USP39 – Ubiquitin carboxyl-terminal hydrolase 39 in Homo sapiens (entries 1 to 278 of 834)

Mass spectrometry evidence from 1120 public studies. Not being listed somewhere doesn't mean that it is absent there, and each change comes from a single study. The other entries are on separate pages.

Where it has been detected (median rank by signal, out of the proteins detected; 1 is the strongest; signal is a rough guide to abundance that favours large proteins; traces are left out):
- CHP-212 cells: no. 65 of 1900 (1 study)
- NCI-H660 cells: no. 430 of 9500 (1 study)
- HEK293T cells (Homo sapiens with Severe acute respiratory syndrome coronavirus 2): no. 380 of 5200 (1 study)
- NIH:OVCAR-3 cells: no. 460 of 4900 (1 study)
- D283 Med cells: no. 650 of 9600 (1 study)
- PSN1 cells: no. 730 of 8900 (1 study)
- HPAC cells: no. 640 of 6100 (1 study)
- TIG-3 cells: no. 690 of 6700 (1 study)
- CaOV3 cells: no. 600 of 5000 (1 study)
- MO3.13 cells: no. 430 of 2400 (2 studies, 120 to 740)
- IGROV1 cells: no. 650 of 5200 (1 study)
- KM12L4a cells: no. 680 of 5600 (1 study)
- A549 cells (Homo sapiens with Human adenovirus C serotype 5): no. 740 of 5600 (1 study)
- SKM-1 cells: no. 780 of 6000 (1 study)
- patient-derived tumoroids: no. 830 of 6600 (1 study)
- A2780 cells: no. 880 of 7300 (3 studies, 580 to 1400)
- OVSAHO cells: no. 730 of 5000 (1 study)
- MKL-1 cells (Homo sapiens with Merkel cell polyomavirus): no. 660 of 3900 (1 study)
- iPSC-derived endothelial cells: no. 880 of 6700 (1 study)
- SEM cells: no. 980 of 8100 (1 study)
- Huh7 cells (Homo sapiens with MERS coronavirus): no. 910 of 6900 (1 study)
- UM-UC-3 cells: no. 710 of 4100 (2 studies, 490 to 920)
- LS180 cells: no. 1100 of 11000 (1 study)
- KYSE-270 cells: no. 1000 of 8300 (1 study)
- neural progenitor cells: no. 890 of 6500 (4 studies, 680 to 1600)
- acute myeloid leukemia cells: no. 730 of 4300 (1 study)
- SIG-M5 cells: no. 860 of 5800 (1 study)
- WaGa cells (Homo sapiens with Merkel cell polyomavirus): no. 750 of 4200 (1 study)
- MM6 cells: no. 900 of 5900 (1 study)
- ES-2 cells: no. 820 of 4800 (1 study)
- UT-7 cells: no. 910 of 5900 (1 study)
- cervical squamous cell carcinoma cells: no. 940 of 6300 (1 study)
- PeTa cells: no. 730 of 3700 (1 study)
- embryonic stem cells: no. 1000 of 7100 (6 studies, 540 to 1600)
- PL-21 cells: no. 920 of 5700 (1 study)
- SaOS-2 cells: no. 1000 of 7000 (1 study)
- iPSC-derived neuronal cells: no. 1100 of 7600 (1 study)
- low-grade serous ovarian cancer cells: no. 710 of 3400 (1 study)
- N/TERT-1 keratinocytes: no. 1000 of 6900 (1 study)
- T-REx-293 cells: no. 1000 of 7100 (2 studies, 850 to 1200)
- EOL-1 cells: no. 950 of 5900 (1 study)
- testis: no. 950 of 5700 (1 study)
- LM2 cells: no. 1100 of 7400 (1 study)
- iPS cells: no. 730 of 3400 (5 studies, 450 to 1800)
- NT2-D1 cells: no. 870 of 4800 (1 study)
- A549-ACE2 cells (Homo sapiens with Severe acute respiratory syndrome coronavirus 2): no. 950 of 5700 (3 studies, 700 to 1600)
- JeKo-1 cells: no. 950 of 5500 (1 study)
- SCaBER cells: no. 940 of 5400 (1 study)
- MOLT-4 cells: no. 950 of 5600 (2 studies, 840 to 1100)
- A549-ACE2 cells: no. 970 of 5700 (3 studies, 680 to 1600)
- ventricular zone: no. 650 of 2600 (1 study)
- HEK293 Flp-In cells: no. 1200 of 8400 (1 study)
- Flp-In T-REx 293 cells: no. 1200 of 8300 (1 study)
- CD8+ CAR-T cells: no. 1000 of 6400 (1 study)
- mobilized peripheral blood CD34+ cells: no. 1200 of 8300 (1 study)
- Panc 10.05 cells: no. 980 of 5500 (1 study)
- OVCAR-3 cells: no. 1200 of 8700 (2 studies, 1100 to 1400)
- cancer cell lines: no. 1100 of 6900 (2 studies, 890 to 1300)
- HD-MB03 cells: no. 880 of 4300 (2 studies, 810 to 940)
- Flp-In 293 cells: no. 1200 of 7700 (1 study)
- RS4;11 cells: no. 1000 of 5800 (1 study)
- T-ALL cells: no. 1200 of 7500 (1 study)
- KURAMOCHI cells: no. 970 of 5100 (1 study)
- cultured cancer cells: no. 1200 of 8300 (1 study)
- T2 cells: no. 940 of 4700 (1 study)
- HAP1 cells: no. 1100 of 7000 (12 studies, middle half 990 to 1500)
- peripheral blood AML blasts: no. 1000 of 5500 (1 study)
- A549 cells (Homo sapiens with Influenza A virus): no. 1200 of 7100 (4 studies, 760 to 1700)
- trophectoderm-like cells: no. 1300 of 8600 (1 study)
- CD34+ hematopoietic stem/progenitor cells: no. 1200 of 7000 (1 study)
- LNCaP AI cells: no. 1100 of 6700 (1 study)
- HMC3 cells: no. 1300 of 8100 (2 studies, 770 to 1800)
- COR-L24 cells: no. 1300 of 8500 (1 study)
- PLB-985 cells: no. 1100 of 5900 (1 study)
- leukemic stem/progenitor cells: no. 1300 of 7800 (1 study)
- induced pluripotent stem cells: no. 1200 of 7300 (18 studies, middle half 890 to 1300)
- glioma stem cells: no. 1200 of 7000 (3 studies, 760 to 1700)
- KG-1 cells: no. 1100 of 6000 (1 study)
- SK-MEL-28 cells: no. 1200 of 7000 (2 studies, 1100 to 1300)
- CD4+ T cells: no. 1000 of 5200 (4 studies, 990 to 1300)
- NB4 cells: no. 1000 of 4900 (2 studies, 920 to 1100)
- NALM-6 cells: no. 1300 of 8100 (1 study)
- SET-2 cells: no. 1100 of 5900 (1 study)
- iPSC-derived cardiac cells: no. 1200 of 6800 (1 study)
- HEL92.1.7 cells: no. 1100 of 5800 (1 study)
- gastric cancer cell lines: no. 1300 of 7500 (1 study)
- peripheral blood leukemia cells: no. 1100 of 5600 (3 studies)
- lymphoma cell lines: no. 1400 of 9100 (1 study)
- SU.86.86 cells: no. 1300 of 7900 (1 study)
- iPSC-derived neural cells: no. 1400 of 8300 (1 study)
- Mono-Mac-6 cells: no. 1200 of 6000 (1 study)
- telencephalic organoids: no. 1200 of 5900 (1 study)
- SW480 cells: no. 1200 of 6700 (8 studies, middle half 1100 to 1500)
- ME-1 cells: no. 1100 of 5800 (1 study)
- HCT116 cells: no. 1100 of 5300 (33 studies, middle half 970 to 1200)
- JHOC-5 cells: no. 1300 of 6900 (2 studies, 890 to 1600)
- HEK293 cells: no. 1200 of 5700 (50 studies, middle half 1000 to 1500)
- Jurkat cells: no. 1200 of 6200 (17 studies, middle half 790 to 1300)
- MelJuSo cells: no. 1100 of 5000 (2 studies, 930 to 1200)
- IMR-32 cells: no. 860 of 3200 (1 study)
- OV231 cells: no. 1300 of 7200 (1 study)
- VM-Cub-1 cells: no. 760 of 2400 (1 study)
- CD4+ CAR-T cells: no. 1100 of 5100 (1 study)
- naive pluripotent stem cells: no. 1000 of 4300 (1 study)
- K562 cells: no. 1200 of 6000 (22 studies, middle half 950 to 1600)
- stem cell-derived cerebral organoids: no. 1200 of 5600 (1 study)
- intermediate monocytes: no. 1000 of 4100 (1 study)
- lentoid bodies: no. 1500 of 8700 (1 study)
- LUHMES cells: no. 1100 of 4700 (2 studies, 1000 to 1100)
- ML-2 cells: no. 1200 of 5800 (1 study)
- SKOV3-IP1 cells: no. 1300 of 6300 (1 study)
- pancreatic cancer cells: no. 1300 of 6300 (3 studies, 760 to 2200)
- AML blasts: no. 1200 of 5800 (2 studies, 820 to 1600)
- OCI-Ly1 cells: no. 1400 of 7900 (1 study)
- dermal microvascular endothelial cells: no. 1300 of 6700 (2 studies, 1200 to 1400)
- RH36 cells: no. 1000 of 4300 (1 study)
- 1321N1 cells: no. 1700 of 11000 (1 study)
- OCI-AML5 cells: no. 1200 of 5900 (1 study)
- CD4+CCR6+ T cells: no. 1100 of 5000 (1 study)
- PC-3 and PC-3M cells: no. 840 of 2600 (1 study)
- U1 cells (Homo sapiens with Human immunodeficiency virus 1): no. 1300 of 6400 (1 study)
- HSMM-C3 cells: no. 1100 of 4100 (1 study)
- 1411H cells: no. 750 of 2100 (1 study)
- KBM-7 cells: no. 1400 of 7500 (1 study)
- PC-3 cells: no. 1300 of 5800 (10 studies, middle half 1100 to 1700)
- SNU-C5 cells (Homo sapiens with Escherichia coli): no. 1600 of 9100 (1 study)
- OCI-AML2 cells: no. 1300 of 6100 (1 study)
- OMM2.3 cells: no. 950 of 3300 (1 study)
- Hep3B2.1-7 cells: no. 1300 of 6600 (1 study)
- embryoid bodies: no. 1400 of 7200 (1 study)
- MIA PaCa-2 cells: no. 1300 of 6100 (9 studies, middle half 1100 to 1400)
- HLE-B3 cells: no. 1100 of 4600 (1 study)
- A673 cells: no. 1300 of 5900 (2 studies)
- peripheral blood mononuclear cells: no. 1300 of 6100 (4 studies, 720 to 2300)
- MNT-1 cells: no. 1300 of 5800 (2 studies, 670 to 1900)
- RD cells: no. 1500 of 7700 (2 studies, 1200 to 1700)
- Panc-1 cells: no. 1400 of 6600 (5 studies, 790 to 2000)
- mesangial cells: no. 1400 of 6800 (1 study)
- neural stem cells: no. 1600 of 8400 (2 studies, 1500 to 1700)
- HBLAK cells: no. 840 of 2400 (1 study)
- prostate cancer cells: no. 1600 of 8400 (2 studies, 1400 to 1700)
- naive T cells: no. 1300 of 5400 (1 study)
- MEL202 R625G-DEG cells: no. 1500 of 7900 (1 study)
- U2OS cells: no. 1200 of 5000 (19 studies, middle half 930 to 1600)
- HepAD38 cells: no. 1100 of 4400 (1 study)
- EA.hy926 cells: no. 1500 of 7900 (2 studies, 1100 to 1900)
- iPSC-derived cardioids: no. 1200 of 4600 (1 study)
- GSC456 glioblastoma stem cells: no. 1400 of 7000 (1 study)
- NCI-H2030 cells: no. 1300 of 5600 (2 studies, 1200 to 1400)
- LPS141 cells: no. 1400 of 6600 (1 study)
- HEK293T cells: no. 1300 of 5400 (43 studies, middle half 1000 to 1600)
- H1299 cells: no. 1500 of 7300 (3 studies, 1000 to 3800)
- SD-1 cells: no. 1300 of 5700 (1 study)
- epidermis: no. 900 of 2600 (1 study)
- NB1 cells: no. 1600 of 8300 (2 studies)
- Merkel cell carcinoma xenograft tumor (Homo sapiens with Mus musculus): no. 1800 of 11000 (1 study)
- LM3 cells: no. 1300 of 5300 (1 study)
- MV4-11 cells: no. 1400 of 6300 (6 studies, 1100 to 2100)
- medulloblastoma: no. 1500 of 7700 (2 studies, 1000 to 2100)
- Caco-2 cells: no. 1300 of 5700 (4 studies, 1100 to 2100)
- TT cells: no. 1600 of 8100 (1 study)
- MFM223 and MDA-MB-231 cells: no. 1500 of 6900 (1 study)
- SNU-C5 cells: no. 1600 of 8000 (1 study)
- ERα-CALUX cells: no. 1200 of 4700 (1 study)
- SNU-423 cells: no. 1400 of 6600 (1 study)
- HFFF-TERT fibroblasts (Homo sapiens with human cytomegalovirus): no. 1300 of 5800 (1 study)
- memory T cells: no. 1300 of 5500 (1 study)
- SF188 cells: no. 940 of 2800 (1 study)
- SW1990 cells: no. 1500 of 7000 (1 study)
- THP-1 cells: no. 1300 of 5100 (15 studies, middle half 1000 to 1600)
- giant cell tumor of bone cells: no. 1500 of 7000 (1 study)
- SH-SY5Y cells: no. 1500 of 7300 (14 studies, middle half 1400 to 1800)
- NCI-H1650 cells: no. 1000 of 3300 (1 study)
- chronic lymphocytic leukemia cells: no. 1100 of 3800 (3 studies, 880 to 1200)
- prostate cancer organoids: no. 1500 of 7100 (1 study)
- U937 cells: no. 1300 of 5400 (6 studies, 1000 to 2300)
- A549 cells: no. 1400 of 6300 (26 studies, middle half 1200 to 1700)
- colon cancer cells: no. 1400 of 6100 (1 study)
- SW620 cells: no. 1500 of 6500 (5 studies, 730 to 2000)
- bladder cancer cell lines: no. 1300 of 4900 (1 study)
- A549 cells (Homo sapiens with Simian adenovirus Y25 with Severe acute respiratory syndrome coronavirus 2): no. 1500 of 6400 (1 study)
- VCaP cells: no. 1500 of 6300 (2 studies, 1400 to 1500)
- hESC-derived organoids: no. 1600 of 7200 (1 study)
- HT-1080 cells: no. 1300 of 5000 (5 studies, 1200 to 1700)
- NCI-H23 cells: no. 1400 of 5400 (2 studies, 1000 to 1700)
- breast cell lines: no. 900 of 2300 (1 study)
- iPSC-derived neurons: no. 1500 of 6800 (6 studies, 740 to 3200)
- cortical plate: no. 950 of 2600 (1 study)
- KG-1a cells: no. 1400 of 6000 (1 study)
- double-positive cells: no. 1400 of 5800 (1 study)
- SUP-T1 cells: no. 970 of 2700 (2 studies, 950 to 990)
- neurons: no. 1400 of 5800 (1 study)
- QBI-293 cells: no. 1600 of 7000 (1 study)
- LP-1 cells: no. 1700 of 8100 (1 study)
- AsPC-1 cells: no. 1400 of 5300 (2 studies)
- skin tumor: no. 1500 of 6500 (1 study)
- synovial membrane: no. 1600 of 7000 (1 study)
- Huh7 cells (Homo sapiens with SARS coronavirus): no. 1500 of 6500 (1 study)
- cerebral organoids: no. 1400 of 5400 (9 studies, middle half 1200 to 1600)
- 293T cells (Homo sapiens with Severe acute respiratory syndrome coronavirus 2): no. 1700 of 7600 (1 study)
- SK-MEL-2 cells: no. 1500 of 6600 (1 study)
- TEX cells: no. 1600 of 6800 (1 study)
- HMy2.C1R cells: no. 1700 of 7700 (1 study)
- HL-60 cells: no. 1200 of 3800 (5 studies, 680 to 2300)
- Ramos cells: no. 1300 of 4500 (5 studies, 1100 to 3600)
- iPSC-derived myoblasts: no. 1500 of 5700 (1 study)
- osteosarcoma cells: no. 1600 of 7100 (1 study)
- RKO cells: no. 1400 of 5600 (8 studies, middle half 1300 to 1600)
- AML cells: no. 1500 of 5800 (4 studies, 1200 to 1500)
- Huh7 cells: no. 1700 of 7300 (10 studies, middle half 1300 to 1900)
- 2102Ep cells: no. 1100 of 3200 (1 study)
- OPM-2 cells: no. 1800 of 8100 (1 study)
- neuroblastoma cells: no. 1200 of 3800 (1 study)
- C-28/I2 cells: no. 1200 of 3800 (1 study)
- thymus: no. 1100 of 3100 (1 study)
- iPSC-derived cardiomyocyte differentiation culture: no. 1300 of 4400 (1 study)
- LNCaP cells: no. 1500 of 6000 (7 studies, 730 to 2500)
- THP-1 cells (Homo sapiens with Semliki Forest virus): no. 1400 of 4900 (1 study)
- RPE1 cells: no. 1400 of 5100 (2 studies, 730 to 2100)
- A549 cells (Homo sapiens with Influenza B virus): no. 1400 of 5300 (1 study)
- SeAx cells: no. 1200 of 3500 (1 study)
- OCI cells: no. 1100 of 2900 (1 study)
- SK-HEP-1 cells: no. 1200 of 3600 (1 study)
- HSC-6 cells: no. 1100 of 3200 (1 study)
- A1847 cells: no. 1300 of 4400 (1 study)
- H4 cells: no. 1400 of 5100 (1 study)
- SK-N-BE(2) cells (Homo sapiens with Human alphaherpesvirus 3): no. 1500 of 5600 (1 study)
- A375 cells: no. 1500 of 6000 (13 studies, middle half 1300 to 1800)
- pancreas: no. 1500 of 5400 (4 studies, 1300 to 3100)
- MCF-7 cells: no. 1400 of 4600 (31 studies, middle half 1100 to 1600)
- NCH82 cells: no. 1000 of 2600 (1 study)
- U251 cells: no. 1600 of 6600 (2 studies, 1500 to 1800)
- bone marrow stromal stem cells: no. 1200 of 3700 (1 study)
- differentiated neural progenitor cells: no. 1500 of 5900 (1 study)
- Calu-3 cells (Homo sapiens with Severe acute respiratory syndrome coronavirus 2): no. 1700 of 7400 (4 studies, 1200 to 2100)
- B-ALL cells: no. 860 of 1800 (1 study)
- HFF-1 cells: no. 1700 of 7200 (2 studies, 1400 to 2000)
- pluripotent stem cells: no. 1500 of 5600 (1 study)
- brain endothelial cells: no. 1900 of 8500 (1 study)
- CCRF-CEM cells: no. 1200 of 3600 (1 study)
- DAOY cells: no. 1600 of 5900 (2 studies, 1200 to 1900)
- pluripotent stem cell-derived neurons: no. 1300 of 4100 (1 study)
- SCC13 cells: no. 1300 of 4400 (1 study)
- WM239A cells: no. 1700 of 7200 (1 study)
- P12-ICHIKAWA cells: no. 1200 of 3300 (1 study)
- aortic endothelial cells: no. 1900 of 8600 (1 study)
- OV81.2 cells: no. 1700 of 7200 (1 study)
- Patu-T cells: no. 1100 of 2800 (1 study)
- KCNR cells: no. 1900 of 8700 (1 study)
- MM.1S cells: no. 1500 of 5600 (8 studies, middle half 1200 to 1800)
- colorectal cancer organoids: no. 1600 of 6200 (3 studies, 1200 to 2000)
- epidermal keratinocytes: no. 1200 of 3400 (2 studies)
- PNT1A cells: no. 1500 of 5300 (1 study)
- 293T cells: no. 1500 of 5400 (2 studies, 1400 to 1600)
- iPSC-derived podocytes: no. 1200 of 3400 (1 study)
- A549-ACE2 cells (Homo sapiens with Severe acute respiratory syndrome-related coronavirus): no. 1600 of 5700 (1 study)
- CD34+ bone marrow cells: no. 1300 of 4100 (1 study)
- RT-112 cells: no. 1000 of 2600 (1 study)
- KM12 cells: no. 1500 of 5500 (2 studies, 880 to 2200)
- OECM-1 cells: no. 1700 of 6700 (1 study)
- RD cells (Homo sapiens with Enterovirus A71): no. 1100 of 2600 (1 study)
- BLM cells: no. 1800 of 7700 (1 study)
- iPSC-derived cardiomyocytes: no. 1600 of 6100 (6 studies, 1000 to 2500)
- HUVEC: no. 1700 of 6500 (5 studies, 920 to 2600)
- HSB-2 cells: no. 1200 of 3300 (1 study)
- C1R cells: no. 990 of 2200 (1 study)
- HepG2 cells: no. 1600 of 5800 (21 studies, middle half 1200 to 1700)
- iPSC-derived midbrain progenitor cells: no. 1700 of 6700 (1 study)
- CD8+ T cells: no. 1100 of 2600 (1 study)
- SK-N-BE(2) cells: no. 1700 of 6600 (2 studies, 1500 to 1900)
- MDA-MB-231-LM2 cells: no. 1600 of 5600 (1 study)
- bone marrow mesenchymal stem cells: no. 1800 of 7100 (1 study)
- melanoma: no. 1800 of 7300 (3 studies, 1500 to 3100)
- lung endothelial cells: no. 1900 of 8500 (1 study)
- RMG-1 cells: no. 1100 of 2500 (1 study)
- B cells: no. 1500 of 4900 (2 studies, 1400 to 1500)
- kidney endothelial cells: no. 2000 of 8500 (1 study)
- MCF7 and T47D cells: no. 1800 of 7400 (1 study)